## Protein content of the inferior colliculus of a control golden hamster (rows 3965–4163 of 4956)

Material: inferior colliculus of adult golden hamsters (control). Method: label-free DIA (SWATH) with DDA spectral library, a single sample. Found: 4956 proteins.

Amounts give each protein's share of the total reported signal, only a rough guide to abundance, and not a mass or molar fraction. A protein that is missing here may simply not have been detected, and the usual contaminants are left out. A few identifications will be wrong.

3965. Mrps14 – 28S ribosomal protein S14, mitochondrial: 2 ppm
3966. A0A1U8CCF0: 2 ppm
3967. Dlgap3 – Disks large-associated protein 3: 2 ppm
3968. A0A1U7Q944: 2 ppm
3969. Rap1gap – Rap1 GTPase-activating protein 1 isoform X1: 2 ppm
3970. LOC101833045 – AKT-interacting protein: 2 ppm
3971. Camlg – Guided entry of tail-anchored proteins factor: 2 ppm
3972. Dcaf11 – DDB1- and CUL4-associated factor 11: 2 ppm
3973. A0A1U8BS19: 2 ppm
3974. A0A1U8CIW3: 2 ppm
3975. Snap47 – Synaptosomal-associated protein 47: 2 ppm
3976. A0A3Q0CTY3: 2 ppm
3977. Shank2 – LOW QUALITY PROTEIN: SH3 and multiple ankyrin repeat domains protein 2: 2 ppm
3978. Chm – Rab proteins geranylgeranyltransferase component A: 2 ppm
3979. Efcab14 – EF-hand calcium-binding domain-containing protein 14: 2 ppm
3980. Ptgfrn – Prostaglandin F2 receptor negative regulator: 2 ppm
3981. A0A3Q0CH51: 2 ppm
3982. Col4a5 – Collagen alpha-5(IV) chain isoform X1: 2 ppm
3983. Sart1 – U4/U6.U5 tri-snRNP-associated protein 1 isoform X1: 2 ppm
3984. A0A1U7RCV7: 2 ppm
3985. A0A3Q0D975: 2 ppm
3986. A0A3Q0D335: 2 ppm
3987. A0A1U8CX87: 2 ppm
3988. A0A3Q0CS14: 2 ppm
3989. Nt5dc2 – 5'-nucleotidase domain-containing protein 2: 2 ppm
3990. A0A3Q0DB91: 2 ppm
3991. A0A3Q0CQN0: 2 ppm
3992. Pde1a – Phosphodiesterase: 2 ppm
3993. A0A1U8BW29: 2 ppm
3994. Serpinf1 – pigment epithelium-derived factor: 2 ppm
3995. A0A1U8CT50: 2 ppm
3996. A0A1U8CPX2: 2 ppm
3997. Glyctk – Glycerate kinase: 2 ppm
3998. Pi4k2a – Phosphatidylinositol 4-kinase type 2: 2 ppm
3999. A0A3Q0CZY2: 2 ppm
4000. Slc38a2 – Sodium-coupled neutral amino acid symporter 2: 1.9 ppm
4001. Sos1 – Son of sevenless homolog 1: 1.9 ppm
4002. A0A3Q0CXR7: 1.9 ppm
4003. Ube2f – E2 NEDD8-conjugating enzyme: 1.9 ppm
4004. Chchd5 – Coiled-coil-helix-coiled-coil-helix domain-containing protein 5: 1.9 ppm
4005. Ankle2 – Ankyrin repeat and LEM domain-containing protein 2: 1.9 ppm
4006. Acp6 – Lysophosphatidic acid phosphatase type 6: 1.9 ppm
4007. Ddx21 – RNA helicase: 1.9 ppm
4008. Cdh6 – Cadherin-6: 1.9 ppm
4009. Aar2 – Protein AAR2 homolog: 1.9 ppm
4010. A0A3Q0D8U4: 1.9 ppm
4011. Txnl4a – Thioredoxin-like protein: 1.9 ppm
4012. A0A1U8CRZ9: 1.9 ppm
4013. Grm2 – Metabotropic glutamate receptor 2: 1.9 ppm
4014. A0A1U7Q3Q3: 1.9 ppm
4015. Stard7 – StAR-related lipid transfer protein 7, mitochondrial: 1.9 ppm
4016. Ids – Iduronate 2-sulfatase: 1.9 ppm
4017. Senp3 – Sentrin-specific protease 3: 1.9 ppm
4018. Atg101 – Autophagy-related protein 101: 1.9 ppm
4019. F13a1 – Coagulation factor XIII A chain: 1.9 ppm
4020. Fbxl8 – F-box/LRR-repeat protein 8: 1.9 ppm
4021. Ptbp3 – Polypyrimidine tract-binding protein 3 isoform X5: 1.9 ppm
4022. Ift27 – Intraflagellar transport protein 27 homolog isoform X2: 1.9 ppm
4023. A0A3Q0D195: 1.9 ppm
4024. Phlda3 – Pleckstrin homology-like domain family A member 3: 1.9 ppm
4025. Thoc2 – THO complex subunit 2: 1.9 ppm
4026. Rp2 – Protein XRP2: 1.9 ppm
4027. Unc45a – Protein unc-45 homolog A: 1.9 ppm
4028. Rrm1 – Ribonucleoside-diphosphate reductase: 1.9 ppm
4029. Mfge8 – Lactadherin isoform X3: 1.9 ppm
4030. Dnajc19 – Mitochondrial import inner membrane translocase subunit TIM14: 1.9 ppm
4031. Dhx36 – ATP-dependent DNA/RNA helicase DHX36: 1.9 ppm
4032. Mrpl44 – Large ribosomal subunit protein mL44: 1.9 ppm
4033. Tldc1 – MTOR-associated protein MEAK7: 1.9 ppm
4034. LOC101844224 – Myosin regulatory light polypeptide 9: 1.9 ppm
4035. Rgs19 – Regulator of G-protein signaling 19 isoform X3: 1.9 ppm
4036. A0A1U8CE78: 1.9 ppm
4037. Scrg1 – Scrapie-responsive protein 1: 1.9 ppm
4038. Xrcc6 – X-ray repair cross-complementing protein 6: 1.9 ppm
4039. Exosc4 – Exosome complex component RRP41: 1.8 ppm
4040. Nudt14 – Uridine diphosphate glucose pyrophosphatase NUDT14: 1.8 ppm
4041. Snu13 – NHP2-like protein 1: 1.8 ppm
4042. Begain – Brain-enriched guanylate kinase-associated protein isoform X3: 1.8 ppm
4043. Ttc3 – RING-type E3 ubiquitin transferase: 1.8 ppm
4044. Kcnt1 – Potassium channel subfamily T member 1 isoform X3: 1.8 ppm
4045. A0A3Q0CPF3: 1.8 ppm
4046. A0A1U7QKY8: 1.8 ppm
4047. A0A3Q0CKP7: 1.8 ppm
4048. A0A3Q0D758: 1.8 ppm
4049. Sympk – Symplekin: 1.8 ppm
4050. Cachd1 – VWFA and cache domain-containing protein 1: 1.8 ppm
4051. Doc2a – Double C2-like domain-containing protein: 1.8 ppm
4052. Minpp1 – Multiple inositol polyphosphate phosphatase 1: 1.8 ppm
4053. Derl1 – Derlin: 1.8 ppm
4054. A0A3Q0CYP5: 1.8 ppm
4055. Kcnip4 – Kv channel-interacting protein 4: 1.8 ppm
4056. A0A3Q0CPT3: 1.8 ppm
4057. Slc20a2 – Phosphate transporter: 1.8 ppm
4058. Septin10 – Septin: 1.8 ppm
4059. A0A3Q0CGS3: 1.8 ppm
4060. Rufy1 – RUN and FYVE domain-containing protein 1: 1.8 ppm
4061. Fbxl20 – F-box/LRR-repeat protein 20: 1.8 ppm
4062. CUNH1orf50 – Uncharacterized protein C1orf50 homolog: 1.8 ppm
4063. Ogfrl1 – Opioid growth factor receptor-like protein 1 isoform X2: 1.8 ppm
4064. Zc3h7b – LOW QUALITY PROTEIN: zinc finger CCCH domain-containing protein 7B: 1.8 ppm
4065. Sema4a – semaphorin-4A isoform X2: 1.8 ppm
4066. A0A3Q0CDV3: 1.8 ppm
4067. Hexd – Hexosaminidase D: 1.8 ppm
4068. Sytl2 – Synaptotagmin-like protein 2: 1.8 ppm
4069. A0A3Q0C9Q6: 1.8 ppm
4070. Adgra1 – Adhesion G protein-coupled receptor A1: 1.8 ppm
4071. Nup133 – Nuclear pore complex protein Nup133: 1.8 ppm
4072. Ablim3 – Actin-binding LIM protein 3 isoform X1: 1.7 ppm
4073. Necap2 – Adaptin ear-binding coat-associated protein 2: 1.7 ppm
4074. Fpgt – Fucose-1-phosphate guanylyltransferase isoform X2: 1.7 ppm
4075. A0A3Q0CYH9: 1.7 ppm
4076. A0A3Q0CL41: 1.7 ppm
4077. A0A3Q0D7K1: 1.7 ppm
4078. Naa38 – N-alpha-acetyltransferase 38, NatC auxiliary subunit: 1.7 ppm
4079. Pcdh9 – Protocadherin-9 isoform X2: 1.7 ppm
4080. LOC101832181 – Protocadherin gamma-C3: 1.7 ppm
4081. P97277 – Alpha-1-antitrypsin: 1.7 ppm
4082. Cnot10 – CCR4-NOT transcription complex subunit 10: 1.7 ppm
4083. Lrrtm3 – Leucine-rich repeat transmembrane neuronal protein 3: 1.7 ppm
4084. Nup107 – Nuclear pore complex protein: 1.7 ppm
4085. A0A1U8CEA7: 1.7 ppm
4086. A0A3Q0D6G0: 1.7 ppm
4087. Fads1 – Acyl-CoA (8-3)-desaturase: 1.7 ppm
4088. Foxred1 – FAD-dependent oxidoreductase domain-containing protein 1: 1.7 ppm
4089. Sec61a1 – Protein transport protein Sec61 subunit alpha: 1.7 ppm
4090. Grm4 – Metabotropic glutamate receptor 4 isoform X1: 1.7 ppm
4091. A0A1U7QIT8: 1.7 ppm
4092. Snapin – SNARE-associated protein Snapin: 1.7 ppm
4093. Ppp1r10 – Serine/threonine-protein phosphatase 1 regulatory subunit 10: 1.7 ppm
4094. Ebag9 – Receptor-binding cancer antigen expressed on SiSo cells: 1.7 ppm
4095. Arhgdib – Rho GDP-dissociation inhibitor 2: 1.7 ppm
4096. Kxd1 – KxDL motif-containing protein 1: 1.7 ppm
4097. SGCD – Delta-sarcoglycan: 1.7 ppm
4098. A0A3Q0CYA3: 1.7 ppm
4099. Rab37 – small monomeric GTPase: 1.7 ppm
4100. Golga7 – Golgin subfamily A member 7: 1.7 ppm
4101. Atg5 – Autophagy protein 5: 1.7 ppm
4102. Arhgef6 – LOW QUALITY PROTEIN: rho guanine nucleotide exchange factor 6: 1.7 ppm
4103. Polb – DNA polymerase: 1.7 ppm
4104. Mrpl32 – Large ribosomal subunit protein bL32m: 1.7 ppm
4105. CUNH8orf37 – Cilia- and flagella-associated protein 418: 1.7 ppm
4106. Ckm – Creatine kinase M-type: 1.7 ppm
4107. Nsdhl – Sterol-4-alpha-carboxylate 3-dehydrogenase, decarboxylating: 1.7 ppm
4108. Mrpl19 – Large ribosomal subunit protein bL19m: 1.7 ppm
4109. Rps6ka4 – Ribosomal protein S6 kinase: 1.7 ppm
4110. A0A1U7QIJ0: 1.7 ppm
4111. Clip3 – CAP-Gly domain-containing linker protein 3: 1.7 ppm
4112. A0A3Q0CQI7: 1.7 ppm
4113. A0A1U7QA46: 1.7 ppm
4114. A0A3Q0D9Z7: 1.7 ppm
4115. Mtmr12 – Myotubularin-related protein 12: 1.7 ppm
4116. Tmem132a – Transmembrane protein 132A isoform X1: 1.7 ppm
4117. Vamp7 – Vesicle-associated membrane protein 7: 1.7 ppm
4118. Aaas – Aladin: 1.7 ppm
4119. A0A3Q0CJT9: 1.7 ppm
4120. A0A3Q0CGV2: 1.7 ppm
4121. A0A3Q0CM21: 1.7 ppm
4122. A0A3Q0CKD8: 1.7 ppm
4123. Gigyf2 – GRB10-interacting GYF protein 2: 1.7 ppm
4124. Mindy3 – Ubiquitin carboxyl-terminal hydrolase MINDY: 1.7 ppm
4125. A0A3Q0CMX8: 1.7 ppm
4126. A0A3Q0DAT3: 1.7 ppm
4127. A0A3Q0CI81: 1.6 ppm
4128. Npc1 – NPC intracellular cholesterol transporter 1: 1.6 ppm
4129. A0A1U8CK23: 1.6 ppm
4130. Pdlim5 – PDZ and LIM domain protein 5 isoform X7: 1.6 ppm
4131. Fam114a1 – protein NOXP20 isoform X1: 1.6 ppm
4132. Gls2 – glutaminase: 1.6 ppm
4133. Tbc1d22b – TBC1 domain family member 22B isoform X1: 1.6 ppm
4134. Amdhd1 – Probable imidazolonepropionase: 1.6 ppm
4135. Brox – BRO1 domain-containing protein BROX: 1.6 ppm
4136. A0A1U8BTF7: 1.6 ppm
4137. A0A3Q0D0G1: 1.6 ppm
4138. Dnajc9 – DnaJ homolog subfamily C member 9: 1.6 ppm
4139. Wnk1 – non-specific serine/threonine protein kinase: 1.6 ppm
4140. A0A3Q0D6A8: 1.6 ppm
4141. A0A1U8CNL9: 1.6 ppm
4142. Slc9a7 – Sodium/hydrogen exchanger: 1.6 ppm
4143. Ephb2 – Ephrin type-B receptor 2: 1.6 ppm
4144. Specc1l – Cytospin-A: 1.6 ppm
4145. A0A3Q0D8Y6: 1.6 ppm
4146. Fsd1l – FSD1-like protein isoform X3: 1.6 ppm
4147. Irak1 – Interleukin-1 receptor-associated kinase 1: 1.6 ppm
4148. A0A3Q0CW63: 1.6 ppm
4149. A0A3Q0CP61: 1.6 ppm
4150. Dyrk1a – Dual specificity tyrosine-phosphorylation-regulated kinase 1A: 1.6 ppm
4151. Peg3 – Paternally-expressed gene 3 protein: 1.6 ppm
4152. A0A1U7RC37: 1.6 ppm
4153. Nup43 – Nucleoporin Nup43: 1.6 ppm
4154. A0A3Q0CTC2: 1.6 ppm
4155. Frmd8 – FERM domain-containing protein 8: 1.6 ppm
4156. Cdh11 – Cadherin-11: 1.6 ppm
4157. Ogfod3 – 2-oxoglutarate and iron-dependent oxygenase domain-containing protein 3: 1.6 ppm
4158. Wls – Protein wntless homolog: 1.6 ppm
4159. Kbtbd3 – Kelch repeat and BTB domain-containing protein 3: 1.6 ppm
4160. Smad4 – Mothers against decapentaplegic homolog: 1.6 ppm
4161. Pelo – Protein pelota homolog: 1.6 ppm
4162. Csdc2 – Cold shock domain-containing protein C2: 1.6 ppm
4163. A0A1U8BT34: 1.6 ppm